Title: Pleurotus ostreatus PLEOSDRAFT_1089421, 40S ribosomal protein S8

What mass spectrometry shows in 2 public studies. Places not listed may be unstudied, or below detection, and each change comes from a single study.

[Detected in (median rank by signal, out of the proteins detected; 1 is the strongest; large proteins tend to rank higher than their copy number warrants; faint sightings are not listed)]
- cultured cells: #46 of 3500 (2 studies, 45 to 48)

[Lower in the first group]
- xylose only vs glucose only as carbon source — Pleurotus ostreatus mycelium grown in submerged culture — 2.2-fold (n=2)
- 30% glucose/70% xylose vs glucose only as carbon source — Pleurotus ostreatus mycelium grown in submerged culture — 1.7-fold (n=2)